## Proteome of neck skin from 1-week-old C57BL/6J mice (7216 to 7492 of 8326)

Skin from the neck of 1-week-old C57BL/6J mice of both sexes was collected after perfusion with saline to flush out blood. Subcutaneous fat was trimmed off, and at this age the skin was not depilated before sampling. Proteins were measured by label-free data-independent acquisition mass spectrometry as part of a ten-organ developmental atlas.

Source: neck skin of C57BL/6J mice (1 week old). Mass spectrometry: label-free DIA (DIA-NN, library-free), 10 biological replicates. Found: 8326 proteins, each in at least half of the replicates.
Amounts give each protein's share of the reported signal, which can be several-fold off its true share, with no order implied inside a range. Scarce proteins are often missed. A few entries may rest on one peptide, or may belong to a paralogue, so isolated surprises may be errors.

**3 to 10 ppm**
4932415D10Rik, RIKEN cDNA 4932415D10 gene [A0A1W2P6U8]
Abhd17b, Alpha/beta hydrolase domain-containing protein 17B [Q7M759]
Ablim3, Actin-binding LIM protein 3 [Q69ZX8]
Acan, Aggrecan core protein [Q61282]
Acot11, Acyl-coenzyme A thioesterase 11 [Q8VHQ9]
Actr6, Actin-related protein 6 [Q9D864]
Adgrf5, Adhesion G protein-coupled receptor F5 [G5E8Q8]
Aebp2, Zinc finger protein AEBP2 [Q9Z248]
Ankib1, Ankyrin repeat and IBR domain-containing protein 1 [Q6ZPS6]
Ankrd40, Ankyrin repeat domain-containing protein 40 [Q5SUE8]
Ap1s3, AP-1 complex subunit sigma-3 [Q7TN05]
Ap4e1, AP-4 complex subunit epsilon-1 [Q80V94]
Ap5z1, AP-5 complex subunit zeta-1 [Q3U829]
Apbb2, Amyloid beta precursor protein binding family B member 2 [Q9DBR4]
Arl13b, ADP-ribosylation factor-like protein 13B [Q640N2]
Arl6ip6, ADP-ribosylation factor-like protein 6-interacting protein 6 [Q8BH07]
Art4, Ecto-ADP-ribosyltransferase 4 [Q9CRA0]
Atl1, Atlastin-1 [Q8BH66]
Atp9b, Probable phospholipid-transporting ATPase IIB [P98195]
Atrn, Attractin [Q9WU60]
B4galnt1, Beta-1,4 N-acetylgalactosaminyltransferase 1 [Q09200]
Bcl11b, B-cell lymphoma/leukemia 11B [Q99PV8]
Bcl9l, B-cell CLL/lymphoma 9-like protein [Q67FY2]
Bmpr2, Bone morphogenetic protein receptor type-2 [O35607]
C1galt1, Glycoprotein-N-acetylgalactosamine 3-beta-galactosyltransferase 1 [Q9JJ06]
Camsap1, Calmodulin-regulated spectrin-associated protein 1 [A2AHC3]
Capn6, Calpain-6 [O35646]
Cbx4, E3 SUMO-protein ligase CBX4 [O55187]
Ccdc137, Coiled-coil domain-containing protein 137 [Q8R0K4]
Ccm2, Cerebral cavernous malformations protein 2 homolog [Q8K2Y9]
Cd22, B-cell receptor CD22 [P35329]
Cdip1, Cell death-inducing p53-target protein 1 [Q9DB75]
Cdr2l, Cerebellar degeneration-related protein 2-like [A2A6T1]
Cfap418, Cilia- and flagella-associated protein 418 [Q3UJP5]
Chac2, Putative glutathione-specific gamma-glutamylcyclotransferase 2 [Q9CQG1]
Chmp4c, Charged multivesicular body protein 4c [Q9D7F7]
Ckap2, Cytoskeleton-associated protein 2 [Q3V1H1]
Csdc2, Cold shock domain-containing protein C2 [Q91YQ3]
Ctu1, Cytoplasmic tRNA 2-thiolation protein 1 [Q99J10]
Cyp3a13, Cytochrome P450 3A13 [Q64464]
Dclk2, Serine/threonine-protein kinase DCLK2 [Q6PGN3]
Ddx10, Probable ATP-dependent RNA helicase DDX10 [Q80Y44]
Ddx24, ATP-dependent RNA helicase DDX24 [Q9ESV0]
Dennd2b, DENN domain-containing protein 2B [Q924W7]
Dhrsx, Polyprenol dehydrogenase [Q8VBZ0]
Dhx32, Putative pre-mRNA-splicing factor ATP-dependent RNA helicase DHX32 [Q8BZS9]
Dnaaf9, Dynein axonemal assembly factor 9 [Q7TT23]
Dpagt1, UDP-N-acetylglucosamine--dolichyl-phosphate N-acetylglucosaminephosphotransferase [P42867]
Dstyk, Dual serine/threonine and tyrosine protein kinase [Q6XUX1]
Dxo, Decapping and exoribonuclease protein [O70348]
Dync2i2, Cytoplasmic dynein 2 intermediate chain 2 [Q5U4F6]
Egflam, Pikachurin [Q4VBE4]
Elf2, ETS-related transcription factor Elf-2 [Q9JHC9]
Ercc1, DNA excision repair protein ERCC-1 [P07903]
Esrra, Steroid hormone receptor ERR1 [O08580]
Fam83f, Protein FAM83F [Q3UKU4]
Fam8a1, Family with sequence similarity 8, member A1 [Q3URQ4]
Fbxw9, F-box and WD-40 domain protein 9 [F8VPX2]
Fcgr1, High affinity immunoglobulin gamma Fc receptor I [P26151]
Fcho1, F-BAR domain only protein 1 [Q8K285]
Fgf1, Fibroblast growth factor 1 [P61148]
Fgr, Tyrosine-protein kinase Fgr [P14234]
Fsaf1, 40S small subunit processome assembly factor 1 [Q8CIL4]
Galnt3, Polypeptide N-acetylgalactosaminyltransferase 3 [P70419]
Galnt7, N-acetylgalactosaminyltransferase 7 [Q80VA0]
Gatb, Glutamyl-tRNA(Gln) amidotransferase subunit B, mitochondrial [Q99JT1]
Gemin8, Gem-associated protein 8 [Q8BHE1]
Gjb3, Gap junction beta-3 protein [P28231]
Gm32717, Predicted gene, 32717 [A0A1W2P7S8]
Gm50478, Predicted gene, 50478 [A0A494BB10]
Gmfg, Glia maturation factor gamma [Q9ERL7]
Gpatch1, G patch domain-containing protein 1 [Q9DBM1]
Gpr89, Golgi pH regulator [Q8BS95]
Grid2, Glutamate receptor ionotropic, delta-2 [Q61625]
Gstm7, Glutathione S-transferase Mu 7 [Q80W21]
Gtf2h5, General transcription factor IIH subunit 5 [Q8K2X8]
Gtpbp8, GTP-binding protein 8 [Q9CY28]
Gxylt1, Glucoside xylosyltransferase 1 [Q3UHH8]
H1-6, Histone H1t [Q07133]
Habp4, Intracellular hyaluronan-binding protein 4 [Q9JKS5]
Haus6, HAUS augmin-like complex, subunit 6 [Q6NV99]
Hcfc2, Host cell factor 2 [Q9D968]
Heca, Hdc homolog, cell cycle regulator [Q3V1N5]
Hes1, Transcription factor HES-1 [P35428]
Hlcs, Biotin--protein ligase [Q920N2]
Hsf1, Heat shock factor protein 1 [P38532]
Idnk, Probable gluconokinase [Q8R0J8]
Ifngr1, Interferon gamma receptor 1 [P15261]
Igfbp3, Insulin-like growth factor-binding protein 3 [P47878]
Ighv2-5, Immunoglobulin heavy variable 2-5 [A0A075B5Q3]
Ighv9-3, Immunoglobulin heavy variable V9-3 [A0A0B4J1J5]
Igkv12-44, Immunoglobulin kappa variable 12-44 [A0A140T8M2]
Igkv9-124, Immunoglobulin kappa chain variable 9-124 [A0A075B5K2]
Il6st, Interleukin-6 receptor subunit beta [Q00560]
Irs1, Insulin receptor substrate 1 [P35569]
Itm2c, Integral membrane protein 2C [Q91VK4]
Klhl11, Kelch-like protein 11 [Q8CE33]
Kmt2d, Histone-lysine N-methyltransferase 2D [Q6PDK2]
Lamc3, Laminin subunit gamma-3 [Q9R0B6]
Leprotl1, Leptin receptor overlapping transcript-like 1 [Q9CQ74]
Lgals8, Galectin-8 [Q9JL15]
Lipt2, Octanoyl-[acyl-carrier-protein]:protein N-octanoyltransferase LIPT2, mitochondrial [Q9D009]
Lrrc41, Leucine-rich repeat-containing protein 41 [Q8K1C9]
Lrrc45, Leucine-rich repeat-containing protein 45 [Q8CIM1]
Lyrm7, Complex III assembly factor LYRM7 [Q9DA03]
Lysmd3, LysM and putative peptidoglycan-binding domain-containing protein 3 [Q99LE3]
M1ap, Meiosis 1 arrest protein [Q9Z0E1]
Maco1, Macoilin [Q7TQE6]
Mcl1, Induced myeloid leukemia cell differentiation protein Mcl-1 homolog [P97287]
Mea1, Male-enhanced antigen 1 [Q64327]
Med22, Mediator of RNA polymerase II transcription subunit 22 [Q62276]
Med24, Mediator of RNA polymerase II transcription subunit 24 [Q99K74]
Mettl21A, Protein N-lysine methyltransferase METTL21A [Q9CQL0]
Mex3c, RNA-binding E3 ubiquitin-protein ligase MEX3C [Q05A36]
Mfsd3, Major facilitator superfamily domain-containing protein 3 [Q5U419]
Mis12, Protein MIS12 homolog [Q9CY25]
Mlh1, DNA mismatch repair protein Mlh1 [Q9JK91]
Mpp2, MAGUK p55 subfamily member 2 [Q9WV34]
Mrps25, Small ribosomal subunit protein mS25 [Q9D125]
Mtss2, Protein MTSS 2 [Q6P9S0]
Myo1f, Unconventional myosin-If [P70248]
Myzap, Myocardial zonula adherens protein [Q3UIJ9]
Naa12, N-terminal amino-acid N(alpha)-acetyltransferase NatA [Q9CQX6]
Nanp, N-acylneuraminate-9-phosphatase [Q9CPT3]
Nav1, Neuron navigator 1 [Q8CH77]
Nepro, Nucleolus and neural progenitor protein [Q8R2U2]
Nfrkb, Nuclear factor related to kappa-B-binding protein [Q6PIJ4]
Nfxl1, Nuclear transcription factor, X-box-binding-like 1 [E9Q8I7]
Nipa1, Magnesium transporter NIPA1 [Q8BHK1]
Nkap, NF-kappa-B-activating protein [Q9D0F4]
Noa1, Nitric oxide-associated protein 1 [Q9JJG9]
Nos3, Nitric oxide synthase 3 [P70313]
Nup42, Nucleoporin NUP42 [Q8CIC2]
Ostm1, Osteopetrosis-associated transmembrane protein 1 [Q8BGT0]
Otud5, OTU domain-containing protein 5 [Q3U2S4]
Pacc1, Proton-activated chloride channel [Q9D771]
Pak5, Serine/threonine-protein kinase PAK 5 [Q8C015]
Pbx3, Pre-B-cell leukemia transcription factor 3 [O35317]
Pcbp4, Poly(rC)-binding protein 4 [P57724]
Pcdhgc3, Protocadherin gamma C3 [Q91XX1]
Pde5a, cGMP-specific 3',5'-cyclic phosphodiesterase [Q8CG03]
Pdzd2, PDZ domain-containing 2 [E9Q1M1]
Pex1, Peroxisomal ATPase PEX1 [Q5BL07]
Pex11a, Peroxisomal membrane protein 11A [Q9Z211]
Pex7, Peroxisomal targeting signal 2 receptor [P97865]
Phospho2, Pyridoxal phosphate phosphatase PHOSPHO2 [Q9D9M5]
Pip5k1a, Phosphatidylinositol 4-phosphate 5-kinase type-1 alpha [P70182]
Plek, Pleckstrin [Q9JHK5]
Plekhg3, Pleckstrin homology domain-containing family G member 3 [Q4VAC9]
Plekhg5, Pleckstrin homology domain-containing family G member 5 [Q66T02]
Plxna3, Plexin-A3 [P70208]
Plxnd1, Plexin-D1 [Q3UH93]
Pmf1, Polyamine-modulated factor 1 [Q9CPV5]
Ppm1d, Protein phosphatase 1D [Q9QZ67]
Ppp2r3a, 3222402P14Rik protein [B2RXC8]
Prkd1, Serine/threonine-protein kinase D1 [Q62101]
Prkd3, Serine/threonine-protein kinase D3 [Q8K1Y2]
Prob1, Proline-rich basic protein 1 [A0A087WR45]
Pxmp2, Peroxisomal membrane protein 2 [P42925]
Rab40c, Ras-related protein Rab-40C [Q8VHQ4]
Rbm33, RNA-binding protein 33 [Q9CXK9]
Rffl, E3 ubiquitin-protein ligase rififylin [Q6ZQM0]
Rft1, Man(5)GlcNAc(2)-PP-dolichol translocation protein RFT1 [Q8C3B8]
Rftn1, Raftlin [Q6A0D4]
Rgs12, Regulator of G-protein signaling 12 [Q8CGE9]
Riok1, Serine/threonine-protein kinase RIO1 [Q922Q2]
Rmnd1, Required for meiotic nuclear division protein 1 homolog [Q8CI78]
Rnf11, RING finger protein 11 [Q9QYK7]
Rnf149, E3 ubiquitin-protein ligase RNF149 [Q3U2C5]
Rsbn1, Lysine-specific demethylase 9 [Q80T69]
S1pr2, Sphingosine 1-phosphate receptor 2 [P52592]
Scara3, Scavenger receptor class A member 3 [Q8C850]
Scgb2b7, ABPBG7 [D3YYY1]
Serpina1a, Alpha-1-antitrypsin 1-1 [P07758]
Setd2, Histone-lysine N-methyltransferase SETD2 [E9Q5F9]
Setd6, N-lysine methyltransferase SETD6 [Q9CWY3]
Sgtb, Small glutamine-rich tetratricopeptide repeat-containing protein beta [Q8VD33]
Skap2, Src kinase-associated phosphoprotein 2 [Q3UND0]
Slc20a2, Sodium-dependent phosphate transporter 2 [Q80UP8]
Slc25a31, ADP/ATP translocase 4 [Q3V132]
Slc43a2, Large neutral amino acids transporter small subunit 4 [Q8CGA3]
Slco3a1, Solute carrier organic anion transporter family member 3A1 [Q8R3L5]
Smg9, Nonsense-mediated mRNA decay factor SMG9 [Q9DB90]
Smim26, Gene model 561, (NCBI) [Q3V460]
Snx14, Sorting nexin-14 [Q8BHY8]
Spats2l, SPATS2-like protein [Q91WJ7]
Sqstm1, Sequestosome-1 [Q64337]
Ssc5d, Soluble scavenger receptor cysteine-rich domain-containing protein SSC5D [Q8BV57]
St3gal4, CMP-N-acetylneuraminate-beta-galactosamide-alpha-2,3-sialyltransferase 4 [Q91Y74]
Stk16, Serine/threonine-protein kinase 16 [O88697]
Stxbp5l, Syntaxin-binding protein 5-like [Q5DQR4]
Syde1, Rho GTPase-activating protein SYDE1 [Q9DBZ9]
Sync, Syncoilin [Q9EPM5]
Tank, TRAF family member-associated NF-kappa-B activator [P70347]
Tbpl1, TATA box-binding protein-like 1 [P62340]
Tdrp, Testis development-related protein [Q8C5P7]
Tead1, Transcriptional enhancer factor TEF-1 [P30051]
Telo2, Telomere length regulation protein TEL2 homolog [Q9DC40]
Them6, Protein THEM6 [Q80ZW2]
Tjp3, Tight junction protein ZO-3 [Q9QXY1]
Tmem101, Transmembrane protein 101 [Q91VP7]
Tmem231, Transmembrane protein 231 [Q3U284]
Tmem234, Transmembrane protein 234 [Q8R1E7]
Tmem62, Transmembrane protein 62 [Q8BXJ9]
Tnk2, Activated CDC42 kinase 1 [O54967]
Tpd52l1, Tumor protein D53 [O54818]
Trappc2, Trafficking protein particle complex subunit 2 [Q9CQP2]
Trim21, E3 ubiquitin-protein ligase TRIM21 [Q62191]
Trmt44, Probable tRNA (uracil-O(2)-)-methyltransferase [Q9D2Q2]
Trpm4, Transient receptor potential cation channel subfamily M member 4 [Q7TN37]
Trpm7, Transient receptor potential cation channel subfamily M member 7 [Q923J1]
Trps1, Zinc finger transcription factor Trps1 [Q925H1]
Trpv4, Transient receptor potential cation channel subfamily V member 4 [Q9EPK8]
Tsc22d3, TSC22 domain family protein 3 [Q9Z2S7]
Ttc5, Tetratricopeptide repeat protein 5 [Q99LG4]
Ttc7a, Tetratricopeptide repeat protein 7A [Q8BGB2]
Ttc7b, Tetratricopeptide repeat protein 7B [E9Q6P5]
Ttc9, Tetratricopeptide repeat protein 9A [Q3V038]
Tyw5, tRNA wybutosine-synthesizing protein 5 [A2RSX7]
Ucp3, Putative mitochondrial transporter UCP3 [P56501]
Uhrf1bp1, UHRF1 (ICBP90)-binding protein 1 [B2KF50]
Unc93b1, Protein unc-93 homolog B1 [Q8VCW4]
Uqcc4, Ubiquinol-cytochrome c reductase complex assembly factor 4 [Q6RUT7]
Urgcp, Up-regulator of cell proliferation [Q5NCI0]
Vcam1, Vascular cell adhesion protein 1 [P29533]
Vps37b, Vacuolar protein sorting-associated protein 37B [Q8R0J7]
Vps54, Vacuolar protein sorting-associated protein 54 [Q5SPW0]
Vwa1, von Willebrand factor A domain-containing protein 1 [Q8R2Z5]
Wdr59, GATOR2 complex protein WDR59 [Q8C0M0]
Wdtc1, WD and tetratricopeptide repeats protein 1 [Q80ZK9]
Whr1, Winged helix repair factor 1 [Q9JHN8]
Xiap, E3 ubiquitin-protein ligase XIAP [Q60989]
Zfp82, Zinc finger protein 82 [Q6P9Y7]
Zfyve26, Zinc finger FYVE domain-containing protein 26 [Q5DU37]
Zhx1, Zinc fingers and homeoboxes protein 1 [P70121]
Zhx2, Zinc fingers and homeoboxes protein 2 [Q8C0C0]
Znf24, Zinc finger protein 24 [Q91VN1]
Znf280c, Zinc finger protein 280C [Q6P3Y5]
Znf280d, Zinc finger protein 280D [Q68FE8]
Znf668, Zinc finger protein 668 [Q8K2R5]
Znf800, Zinc finger protein 800 [Q0VEE6]

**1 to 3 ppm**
Ag2, Uncharacterized protein C11orf96 homolog [Q3UPL5]
Akap8l, A-kinase anchor protein 8-like [Q9R0L7]
Banp, Protein BANP [Q8VBU8]
Ccdc127, Coiled-coil domain-containing protein 127 [Q3TC33]
Ccdc85c, Coiled-coil domain-containing protein 85C [E9Q6B2]
Ccdc91, Coiled-coil domain-containing protein 91 [Q9D8L5]
Cdkn2b, Cyclin-dependent kinase 4 inhibitor B [P55271]
Cox11, Cytochrome c oxidase assembly protein COX11, mitochondrial [Q6P8I6]
Csn1s2b, Alpha-S2-casein-like B [P02664]
Dnmbp, Dynamin-binding protein [Q6TXD4]
Dusp21, Dual specificity phosphatase 21 [Q9D9D8]
Eif4e3, Eukaryotic translation initiation factor 4E type 3 [Q9DBB5]
Foxred1, FAD-dependent oxidoreductase domain-containing protein 1 [Q3TQB2]
Hgfac, Hepatocyte growth factor activator serine protease [Q9R098]
Immp1l, Mitochondrial inner membrane protease subunit 1 [Q9CQU8]
Itgb2, Integrin beta-2 [P11835]
Lifr, Leukemia inhibitory factor receptor [P42703]
Lmtk2, Serine/threonine-protein kinase LMTK2 [Q3TYD6]
Lzts1, Leucine zipper putative tumor suppressor 1 [P60853]
Mbtd1, MBT domain-containing protein 1 [Q6P5G3]
Paat, ATPase PAAT [Q9D2Q3]
Phactr2, Phosphatase and actin regulator [B1AVP0]
Phf24, PHD finger protein 24 [Q80TL4]
Phlda1, Pleckstrin homology-like domain family A member 1 [Q62392]
Prmt7, Protein arginine N-methyltransferase 7 [Q922X9]
Rcbtb2, RCC1 and BTB domain-containing protein 2 [Q99LJ7]
Rhbdd2, Rhomboid domain-containing protein 2 [Q8VEK2]
Rpusd2, Pseudouridylate synthase RPUSD2 [Q149F1]
Scaper, S phase cyclin A-associated protein in the ER [F8VQ70]
Sostdc1, Sclerostin domain-containing protein 1 [Q9CQN4]
Supt20h, Transcription factor SPT20 homolog [Q7TT00]
Trim59, Tripartite motif-containing protein 59 [Q922Y2]
Tspan18, Tetraspanin-18 [Q80WR1]
Ubn2, Ubinuclein-2 [Q80WC1]
Zfp13, Transcriptional repressor Rhit [P10754]
Zfp36l1, mRNA decay activator protein ZFP36L1 [P23950]